Title: Dck1p (DCK1) in Candida albicans

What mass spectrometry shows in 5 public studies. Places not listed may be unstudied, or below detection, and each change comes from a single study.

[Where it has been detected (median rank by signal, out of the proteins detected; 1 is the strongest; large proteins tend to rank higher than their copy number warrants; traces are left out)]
* bone marrow-derived macrophages (Mus musculus with Candida albicans)  no. 1100 of 9300 (1 study)
* cultured cells  no. 1200 of 3600 (3 studies, 520 to 1400)

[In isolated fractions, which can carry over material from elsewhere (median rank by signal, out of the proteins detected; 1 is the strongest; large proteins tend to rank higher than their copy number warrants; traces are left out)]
* cultured cells, mitochondria  no. 330 of 2000 (1 study)

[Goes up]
* Candida albicans SC5314 cells; Lee medium vs YNB minimal medium: 1.7-fold (n=4)
* Candida albicans SC5314 cells; Spider medium vs YNB minimal medium: 2.8-fold (n=4)